Caenorhabditis elegans CELE_Y53F4B.14, TPX2 domain-containing protein [H8ESH7]

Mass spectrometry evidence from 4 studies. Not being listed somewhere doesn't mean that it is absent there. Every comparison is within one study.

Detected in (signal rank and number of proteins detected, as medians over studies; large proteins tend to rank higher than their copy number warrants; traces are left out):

young adult [#2400 of 5400 (1 study)]
whole organism [#2300 of 4500 (1 study)]
whole animal [#3600 of 6000 (1 study)]

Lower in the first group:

whole L1 larvae of Caenorhabditis elegans (wild type N2); UV-B (60 mJ/cm2, 6 h) vs mock treatment: 1.8× (n=5)
whole L1 larvae of Caenorhabditis elegans lin-52(n771) mutants; UV-B (60 mJ/cm2, 6 h) vs mock treatment: 2× (n=5)